Valylglutamine

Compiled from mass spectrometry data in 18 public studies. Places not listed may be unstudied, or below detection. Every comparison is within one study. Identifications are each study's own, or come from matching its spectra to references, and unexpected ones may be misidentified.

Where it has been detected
blood plasma (Homo sapiens)  3 studies
cecal contents (Mus musculus)  3 studies
skeletal muscle (Bos taurus)  2 studies
feces (Homo sapiens)  2 studies
colon contents (Mus musculus)  2 studies
edible part (Capsicum annuum)  1 study
liver (Homo sapiens)  1 study
fallopian tube epithelial cells (Homo sapiens)  1 study
ovarian cancer cells (Homo sapiens)  1 study
cecal contents (Mus musculus with Clostridioides difficile)  1 study
feces (Mus musculus)  1 study
cecum (Mus musculus with Escherichia coli)  1 study
cecum (Mus musculus)  1 study
heart (Mus musculus)  1 study
colon mucosa (Mus musculus)  1 study
stomach contents (Mus musculus)  1 study
proximal small intestine contents (Mus musculus)  1 study
mid small intestine contents (Mus musculus)  1 study
right ventricle (Rattus norvegicus)  1 study
edible part (Solanum lycopersicum)  1 study
feces (microbial community with Homo sapiens)  1 study

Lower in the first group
luminal contents of the cecum of C57BL/6 mice | amoxicillin vs vehicle | 23-fold (n=6)
luminal contents of the colon of C57BL/6 mice | amoxicillin vs vehicle | 7-fold (n=5)
luminal contents of the distal small intestine of C57BL/6 mice | amoxicillin vs vehicle | 2-fold (n=6)